**FAT1 Protocadherin Fat 1, Homo sapiens (entries 1 to 288 of 576)**

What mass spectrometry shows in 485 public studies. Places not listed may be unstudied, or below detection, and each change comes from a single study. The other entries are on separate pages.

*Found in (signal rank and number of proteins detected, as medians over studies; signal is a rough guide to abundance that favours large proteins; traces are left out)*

- LM2 cells  rank 47 of 7400 (1 study)
- N/TERT-1 keratinocytes  rank 120 of 6900 (1 study)
- urothelial cells (Homo sapiens with BK polyomavirus)  rank 230 of 7500 (1 study)
- urothelial cells  rank 240 of 7500 (1 study)
- LS1034 cells  rank 250 of 7900 (1 study)
- fibroblasts (Homo sapiens with Murine respirovirus)  rank 290 of 7300 (1 study)
- HFFF2 cells  rank 340 of 6700 (1 study)
- OKF6/TERT1 cells  rank 290 of 4100 (1 study)
- fibroblasts (Homo sapiens with Human betaherpesvirus 5)  rank 380 of 6900 (1 study)
- osteoblasts  rank 500 of 7100 (1 study)
- RERF-LC-KJ cells  rank 340 of 3300 (1 study)
- PEO1 cells  rank 490 of 6300 (1 study)
- renal proximal tubular epithelial cells (Homo sapiens with BK polyomavirus)  rank 580 of 7500 (1 study)
- renal proximal tubular epithelial cells  rank 600 of 7500 (1 study)
- BT12 cells  rank 340 of 2400 (1 study)
- LS180 cells  rank 760 of 11000 (1 study)
- Ewing sarcoma cells  rank 620 of 7300 (1 study)
- ovarian clear cell carcinoma cells  rank 580 of 6100 (1 study)
- mesangial cells  rank 640 of 6800 (1 study)
- 1BR3-hTERT cells  rank 690 of 7400 (1 study)
- HCCLM3 cells  rank 640 of 5800 (1 study)
- HFFF-TERT fibroblasts (Homo sapiens with human cytomegalovirus)  rank 640 of 5800 (1 study)
- MEL202 R625G-DEG cells  rank 760 of 7900 (1 study)
- TIG-3 cells  rank 710 of 6700 (1 study)
- DLD-1 cells  rank 540 of 3800 (9 studies, middle half 330 to 1100)
- fibroblasts  rank 740 of 7000 (4 studies, 300 to 4000)
- osteosarcoma cells  rank 840 of 7100 (1 study)
- anterior lens capsule  rank 770 of 5500 (1 study)
- HFFF-TERT fibroblasts (Homo sapiens with Vaccinia virus)  rank 880 of 6900 (2 studies, 330 to 1400)
- iPSC-derived astrocytes (Homo sapiens with JC polyomavirus)  rank 920 of 7600 (1 study)
- astrocytes  rank 860 of 5600 (1 study)
- HPAC cells  rank 930 of 6100 (1 study)
- HCT116 cells  rank 900 of 5400 (31 studies, middle half 700 to 1500)
- OV231 cells  rank 1000 of 7200 (1 study)
- kidney tubular epithelial cells  rank 1200 of 9200 (1 study)
- HFFF-TERT fibroblasts  rank 1000 of 6900 (2 studies, 460 to 1600)
- astrocytes (Homo sapiens with Human immunodeficiency virus 1 with Severe acute respiratory syndrome coronavirus 2)  rank 940 of 5600 (1 study)
- lentoid bodies  rank 1200 of 8700 (1 study)
- astrocytes (Homo sapiens with Severe acute respiratory syndrome coronavirus 2)  rank 990 of 5600 (1 study)
- Hs 578T cells  rank 1000 of 5800 (1 study)
- patient-derived tumoroids  rank 1100 of 6600 (1 study)
- bronchial epithelial cells (Homo sapiens with Severe acute respiratory syndrome coronavirus 2)  rank 1000 of 5400 (1 study)
- HFFF-TERT fibroblasts (Homo sapiens with Human betaherpesvirus 5)  rank 1200 of 7000 (2 studies, 270 to 2000)
- VCaP cells  rank 1200 of 7100 (1 study)
- bronchial epithelial cells (Homo sapiens with Severe acute respiratory syndrome-related coronavirus)  rank 1000 of 5400 (1 study)
- bone marrow mesenchymal stem cells  rank 1100 of 5500 (2 studies, 730 to 1500)
- AsPC-1 cells  rank 1100 of 5300 (2 studies, 640 to 1500)
- RT-112 cells  rank 770 of 2600 (1 study)
- HCT-15 cells  rank 1200 of 5900 (2 studies, 500 to 1900)
- bronchial epithelial cells  rank 960 of 3600 (2 studies, 920 to 1000)
- A-498 cells  rank 1200 of 5300 (2 studies, 1100 to 1400)
- iPSC-derived retinal pigment epithelium  rank 1400 of 7600 (1 study)
- GP2d cells  rank 1300 of 6200 (1 study)
- colorectal cancer organoids  rank 1300 of 6200 (3 studies, 1300 to 3000)
- giant cell tumor of bone cells  rank 1500 of 7000 (1 study)
- valve interstitial cells  rank 1500 of 7600 (1 study)
- D283 Med cells  rank 1800 of 9600 (1 study)
- SaOS-2 cells  rank 1400 of 5400 (2 studies, 690 to 2000)
- iPSC-derived neural cells  rank 1700 of 8300 (1 study)
- proximal tubular epithelial cells  rank 1500 of 6400 (1 study)
- foreskin fibroblasts  rank 1600 of 7200 (1 study)
- BT-549 cells  rank 1600 of 7200 (2 studies, 54 to 3100)
- MKN45 cells  rank 950 of 2400 (1 study)
- ARPE-19 cells  rank 1600 of 6600 (2 studies, 190 to 2900)
- 1321N1 cells  rank 2000 of 11000 (1 study)
- HBEC3-KT cells  rank 1400 of 4600 (1 study)
- MDA-MB-468 cells  rank 2100 of 11000 (1 study)
- SCC13 cells  rank 1400 of 4400 (1 study)
- A375 cells  rank 1700 of 6500 (4 studies, 940 to 3500)
- HBLAK cells  rank 1000 of 2400 (1 study)
- HT-1080 cells  rank 2000 of 8500 (2 studies, 1900 to 2000)
- embryonic stem cells  rank 2000 of 9000 (3 studies, 840 to 2700)
- Caki-2 cells  rank 1200 of 3300 (1 study)
- enteroids  rank 1700 of 6300 (1 study)
- OV81.2 cells  rank 1800 of 7200 (1 study)
- placenta barrier model  rank 1800 of 7000 (1 study)
- HSMM-C3 cells  rank 1400 of 4100 (1 study)
- HaCaT cells (Homo sapiens with Human alphaherpesvirus 1)  rank 1700 of 5800 (1 study)
- 2-cell embryo  rank 1700 of 6100 (1 study)
- embryoid bodies  rank 1900 of 7200 (1 study)
- HFFF2 cells (Homo sapiens with Human betaherpesvirus 5)  rank 1800 of 6800 (1 study)
- gastric cancer cell lines  rank 2000 of 7500 (1 study)
- articular chondrocytes  rank 2000 of 7200 (1 study)
- THP-1 macrophages (Homo sapiens with Vaccinia virus)  rank 2000 of 7200 (1 study)
- iPSC-derived myoblasts  rank 1800 of 5700 (1 study)
- JJN-3 cells  rank 2200 of 8400 (1 study)
- iPSC-derived astrocytes  rank 2000 of 6800 (4 studies, 990 to 3500)
- HT-29 cells  rank 2200 of 8300 (4 studies, 160 to 3700)
- germinal vesicle oocytes  rank 1900 of 6000 (1 study)
- dermal fibroblasts  rank 1900 of 5700 (3 studies, 1100 to 3400)
- SW1990 cells  rank 2100 of 7000 (1 study)
- pancreatic tumor  rank 2300 of 8200 (2 studies, 2000 to 2600)
- THP-1 macrophages  rank 2000 of 6300 (2 studies, 1400 to 2600)
- HPAF-II cells  rank 1100 of 1900 (1 study)
- HFF-1 cells (Homo sapiens with Human betaherpesvirus 5)  rank 1800 of 5100 (1 study)
- kidney tubules  rank 1800 of 5000 (1 study)
- SW48 cells  rank 1500 of 3400 (1 study)
- SUM159PT cells  rank 2100 of 6400 (3 studies, 2100 to 3100)
- A549-hACE2 cells (Homo sapiens with Severe acute respiratory syndrome coronavirus 2)  rank 2200 of 6700 (1 study)
- granulosa cells  rank 1800 of 4600 (1 study)
- NCI-H1568 cells  rank 2300 of 7200 (1 study)
- colon cancer cells  rank 2100 of 6100 (1 study)
- induced hepatocytes  rank 2100 of 5900 (1 study)
- A549-hACE2 cells  rank 2200 of 6700 (1 study)
- iPSC-derived cardiac cells  rank 2200 of 6800 (1 study)
- Ishikawa cells  rank 2200 of 6800 (1 study)
- OE33 cells  rank 2000 of 5500 (1 study)
- keratinocytes  rank 1800 of 4400 (2 studies, 1400 to 2200)
- bone marrow stromal stem cells  rank 1700 of 3700 (1 study)
- coronary artery smooth muscle cells  rank 1800 of 4000 (1 study)
- SK-MEL-28 cells  rank 2900 of 11000 (1 study)
- intestinal epithelial cell monolayers  rank 2100 of 5500 (1 study)
- skeletal muscle  rank 1900 of 4900 (2 studies, 1600 to 2300)
- DKFZ-BT66 cells  rank 2100 of 5700 (1 study)
- SW480 cells  rank 2400 of 7400 (6 studies, 310 to 4800)
- N/TERT keratinocytes  rank 2000 of 4700 (1 study)
- KYSE-270 cells  rank 2600 of 8300 (1 study)
- UPMM2 cells  rank 1600 of 3000 (1 study)
- colon organoids  rank 2100 of 5400 (2 studies, 550 to 3700)
- iPSC-derived cardioids  rank 2000 of 4600 (1 study)
- SNU-C5 cells (Homo sapiens with Escherichia coli)  rank 2800 of 9100 (1 study)
- liver spheroids  rank 2300 of 5900 (1 study)
- blastocyst  rank 2300 of 5800 (1 study)
- SNU-C5 cells  rank 2700 of 8000 (1 study)
- cultured breast cell line  rank 2600 of 6900 (1 study)
- OVCAR-3 cells  rank 2900 of 8700 (2 studies, 830 to 4900)
- cerebral organoids  rank 2600 of 6900 (2 studies, 2400 to 2800)
- hepatocyte spheroids  rank 1800 of 3200 (3 studies, 1700 to 2200)
- low-grade serous ovarian carcinoma cell lines  rank 2300 of 5500 (1 study)
- WI-38 cells  rank 1600 of 2500 (1 study)
- BxPC-3 cells  rank 1800 of 3400 (2 studies)
- HFF-1 cells  rank 2200 of 4700 (4 studies, 1700 to 3600)
- BJ-5ta cells  rank 2500 of 6400 (1 study)
- NBL-S cells  rank 2000 of 3900 (1 study)
- myoblasts  rank 1900 of 3400 (1 study)
- BT-20 cells  rank 2900 of 8100 (1 study)
- myoblasts (Homo sapiens with Zika virus)  rank 1800 of 3300 (1 study)
- cancer-associated fibroblasts  rank 2600 of 6700 (2 studies, 1700 to 3500)
- Jurkat cells  rank 2900 of 7700 (5 studies, 660 to 5300)
- SU.86.86 cells  rank 2900 of 7900 (1 study)
- glioblastoma cells  rank 3100 of 8700 (2 studies, 2100 to 4000)
- A549 cells (Homo sapiens with Influenza A virus)  rank 2800 of 7100 (2 studies, 2200 to 3400)
- retinal pigment epithelium  rank 2800 of 7100 (1 study)
- DKFZ-BT40 cells  rank 2500 of 5600 (1 study)
- Mast97 cells  rank 3200 of 8700 (1 study)
- MDA-MB-231 cells  rank 2600 of 5900 (15 studies, middle half 1800 to 3600)
- lung  rank 3400 of 9800 (2 studies, 2000 to 4800)
- dental pulp stem cells  rank 2300 of 4400 (1 study)
- HLE-B3 cells  rank 2400 of 4600 (1 study)
- iPSC-derived endothelial cells  rank 2900 of 6700 (1 study)
- organotypic epidermis  rank 2900 of 6700 (1 study)
- A549-ACE2 cells  rank 2700 of 6000 (2 studies, 2600 to 2900)
- limbal epithelial stem cells  rank 2300 of 4100 (1 study)
- hepatic stellate cells  rank 2900 of 6400 (1 study)
- skin fibroblasts  rank 2700 of 5700 (3 studies, 2400 to 2900)
- liver metastasis  rank 3000 of 7000 (1 study)
- Tig120 fibroblasts  rank 2100 of 3500 (1 study)
- MRC-5 cells  rank 2200 of 3500 (1 study)
- choroid plexus organoids  rank 2900 of 6300 (1 study)
- hTERT RPE-1 cells  rank 3200 of 7800 (2 studies, 1600 to 4900)
- cancer cell lines  rank 3100 of 6900 (2 studies, 3000 to 3100)
- MOLT-4 cells  rank 2600 of 5000 (1 study)
- HFF-1 cells (Homo sapiens with Monkeypox virus)  rank 2000 of 3000 (1 study)
- pleura  rank 2800 of 5500 (1 study)
- Huh7 cells  rank 3500 of 8700 (4 studies, 1100 to 6300)
- A549-ACE2 cells (Homo sapiens with Severe acute respiratory syndrome coronavirus 2)  rank 2900 of 6000 (2 studies, 2700 to 3100)
- lymphoma cell lines  rank 3600 of 9100 (1 study)
- KM12L4a cells  rank 2800 of 5600 (1 study)
- glioma stem cells  rank 3500 of 8500 (2 studies, 2500 to 4600)
- HepG2 cells  rank 3200 of 7000 (16 studies, middle half 2600 to 3700)
- Caco-2 cells  rank 3200 of 7100 (2 studies, 1600 to 4800)
- H4 cells  rank 2700 of 5100 (1 study)
- LS174T cells  rank 3000 of 6000 (1 study)
- MFM223 and MDA-MB-231 cells  rank 3200 of 6900 (1 study)
- NLF cells  rank 2300 of 3600 (1 study)
- 3D bone model  rank 2300 of 3300 (1 study)
- cardiac organoids  rank 3200 of 6600 (1 study)
- A549-ACE2 cells (Homo sapiens with Severe acute respiratory syndrome-related coronavirus)  rank 3000 of 5700 (1 study)
- midbrain organoids  rank 3100 of 6300 (1 study)
- SW620 cells  rank 3400 of 7300 (2 studies, 2700 to 4200)
- U251 cells  rank 3000 of 5700 (2 studies, 2500 to 3600)
- MAST109 cells  rank 3800 of 8700 (1 study)
- Calu-3 cells (Homo sapiens with Severe acute respiratory syndrome coronavirus 2)  rank 3500 of 7400 (3 studies, 2400 to 4600)
- MM.1S cells  rank 3500 of 7600 (2 studies, 2400 to 4700)
- esophagus  rank 2400 of 3400 (1 study)
- stem cell-derived cerebral organoids  rank 3000 of 5600 (1 study)
- colorectal tumor  rank 3700 of 8000 (2 studies, 3300 to 4000)
- subcutaneous adipose tissue  rank 2600 of 3900 (1 study)
- transplanted colon organoids  rank 3400 of 6700 (1 study)
- A549 cells  rank 3500 of 6900 (17 studies, middle half 2700 to 3700)
- liver  rank 3400 of 6500 (2 studies, 2500 to 4300)
- neural stem cells  rank 3800 of 8400 (2 studies, 3800 to 3900)
- NCI-H929 cells  rank 3900 of 8500 (1 study)
- sperm  rank 3200 of 5600 (2 studies, 1600 to 4700)
- aortic smooth muscle cells  rank 3100 of 5300 (1 study)
- induced pluripotent stem cells  rank 3800 of 7900 (9 studies, middle half 2200 to 5000)
- MCF10A cells  rank 3700 of 7400 (3 studies, 2900 to 4000)
- cultured cancer cells  rank 4000 of 8300 (1 study)
- Calu-3 cells  rank 3800 of 7400 (2 studies, 3500 to 4100)
- PANC-1 cells  rank 3700 of 7200 (4 studies, 1000 to 4100)
- HAP1 cells  rank 3800 of 7400 (4 studies, 2200 to 5200)
- pericytes (Homo sapiens with Human immunodeficiency virus 1 with Severe acute respiratory syndrome coronavirus 2)  rank 3600 of 6500 (1 study)
- MelJuSo cells  rank 3600 of 6700 (1 study)
- SCaBER cells  rank 3300 of 5400 (1 study)
- bladder cancer cell lines  rank 3100 of 4900 (1 study)
- KCNR cells  rank 4200 of 8700 (1 study)
- HEK293T cells  rank 4000 of 7900 (6 studies, 720 to 5700)
- induced neurons  rank 4000 of 7800 (2 studies)
- pericytes (Homo sapiens with Severe acute respiratory syndrome coronavirus 2)  rank 3700 of 6500 (1 study)
- LPS141 cells  rank 4200 of 8200 (1 study)
- pericytes  rank 3700 of 6500 (1 study)
- bone marrow mesenchymal stromal cells  rank 3500 of 5800 (1 study)
- HMC3 cells  rank 4200 of 8100 (2 studies, 4100 to 4200)
- cultured adipocytes  rank 3600 of 6000 (1 study)
- metastatic pancreatic ductal adenocarcinoma tumor  rank 3900 of 7000 (1 study)
- Hep3B2.1-7 cells  rank 3800 of 6600 (1 study)
- jejunal enteroids  rank 3900 of 6700 (1 study)
- pancreas  rank 3800 of 6400 (1 study)
- ovarian tumor  rank 3900 of 6400 (1 study)
- SNU-423 cells  rank 3900 of 6600 (1 study)
- melanoma cells  rank 4200 of 7400 (1 study)
- A549 cells (Homo sapiens with Influenza B virus)  rank 3600 of 5300 (1 study)
- A549 cells (Homo sapiens with Human adenovirus C serotype 5)  rank 3700 of 5600 (1 study)
- GSC456 glioblastoma stem cells  rank 4200 of 7000 (1 study)
- pancreatic cancer cells  rank 3900 of 6300 (1 study)
- OVCAR-8 cells  rank 4100 of 6600 (1 study)
- iPSC-derived cardiomyocytes  rank 4000 of 6500 (3 studies, 3100 to 4800)
- IMR-90 cells  rank 4300 of 7500 (1 study)
- SH-SY5Y cells  rank 4600 of 8600 (6 studies, 1900 to 6000)
- luminal progenitor cells  rank 3800 of 5800 (1 study)
- synovial fibroblasts  rank 3900 of 6000 (1 study)
- fibroblasts (Homo sapiens with human cytomegalovirus)  rank 4100 of 6600 (1 study)
- Caco-2 cells (Homo sapiens with Severe acute respiratory syndrome coronavirus 2)  rank 4000 of 6300 (2 studies, 3300 to 4800)
- THP-1 cells  rank 4300 of 7100 (1 study)
- MCF-7 cells  rank 4400 of 7000 (6 studies, 810 to 5100)
- RCC4 cells  rank 4200 of 6300 (1 study)
- differentiated neural progenitor cells  rank 4000 of 5900 (1 study)
- KM12C cells  rank 4300 of 6800 (1 study)
- prostate cancer cells  rank 4800 of 8400 (2 studies, 3400 to 6300)
- HaCaT cells  rank 4900 of 8400 (3 studies, 1500 to 6400)
- A2780 cells  rank 4700 of 7600 (2 studies, 4600 to 4800)
- cholangiocytes  rank 4700 of 7500 (1 study)
- colon goblet cells  rank 4500 of 6800 (1 study)
- GAMG cells  rank 4700 of 7400 (1 study)
- head and neck squamous cell carcinoma tumor  rank 5300 of 9200 (1 study)
- MD55A3 cells  rank 4900 of 7700 (1 study)
- 22Rv1 cells  rank 4800 of 7300 (1 study)
- K029A cells  rank 4600 of 6600 (1 study)
- KM12SM cells  rank 4600 of 6700 (1 study)
- WM239A cells  rank 4900 of 7200 (1 study)
- Huh7 cells (Homo sapiens with Severe acute respiratory syndrome coronavirus 2)  rank 5100 of 7600 (1 study)
- Flp-In T-REx 293 cells  rank 5400 of 8300 (1 study)
- KBM-7 cells  rank 5200 of 7500 (1 study)
- Flp-In 293 cells  rank 5200 of 7700 (1 study)
- NCI-H2030 cells  rank 5400 of 7900 (1 study)
- SW1463 cells  rank 5600 of 8600 (1 study)
- Merkel cell carcinoma xenograft tumor (Homo sapiens with Mus musculus)  rank 6500 of 11000 (1 study)

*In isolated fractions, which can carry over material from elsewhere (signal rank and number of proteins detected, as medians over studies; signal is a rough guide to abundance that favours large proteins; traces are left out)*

- SW1573 cells, culture medium  rank 13 of 970 (1 study)
- AsPC-1 cells, culture medium  rank 17 of 1300 (1 study)
- DiFi cells, extracellular nanoparticles  rank 22 of 1300 (1 study)
- colorectal cancer cell lines, culture medium  rank 40 of 4100 (1 study)
- lung fibroblasts, extracellular matrix  rank 25 of 850 (1 study)
- LS1034 cells, culture medium  rank 67 of 5700 (1 study)
- COLO 205 cells, culture medium  rank 45 of 2200 (1 study)
- H2228 cells, culture medium  rank 42 of 1300 (1 study)
- COLO 205 cells, extracellular vesicles  rank 56 of 2100 (1 study)
- HCT116 cells, mitochondria  rank 67 of 2700 (1 study)
- fibroblasts, organelles  rank 120 of 6700 (1 study)
- HCT116 cells, culture medium  rank 76 of 2400 (2 studies, 10 to 140)
- HT-29 cells, culture medium  rank 77 of 2200 (1 study)
- fibroblasts, organelles (Homo sapiens with Murine respirovirus)  rank 140 of 6700 (1 study)
- LoVo cells, culture medium  rank 83 of 2100 (1 study)
- AGS cells, extracellular vesicles  rank 69 of 1400 (1 study)
- iPSC-derived astrocytes, extracellular vesicles  rank 110 of 3600 (1 study)
- cancer-associated fibroblasts, culture medium  rank 120 of 4100 (1 study)
- lung cancer cell lines, culture medium  rank 120 of 4100 (1 study)
- LNCaP cells, extracellular vesicles  rank 120 of 3800 (1 study)
- PANC-1 cells, extracellular vesicles  rank 110 of 2500 (1 study)
- iPSC-derived astrocytes, extracellular vesicles (Homo sapiens with JC polyomavirus)  rank 140 of 3600 (1 study)
- AGS cells, extracellular vesicles (Homo sapiens with Helicobacter pylori)  rank 96 of 1600 (1 study)
- LoVo cells, extracellular vesicles  rank 110 of 2000 (1 study)
- colorectal cancer organoids, culture medium  rank 150 of 3700 (1 study)
- SUIT-2 cells, culture medium  rank 110 of 1900 (1 study)
- HFFF-TERT fibroblasts, cell surface  rank 110 of 1900 (2 studies, 73 to 150)
- HPDE cells, culture medium  rank 120 of 2000 (1 study)
- MDA-MB-231 cells, culture medium  rank 170 of 2800 (2 studies, 140 to 200)
- cardiac progenitor cells, extracellular vesicles  rank 120 of 1100 (1 study)
- fibroblasts, nucleus  rank 300 of 6600 (1 study)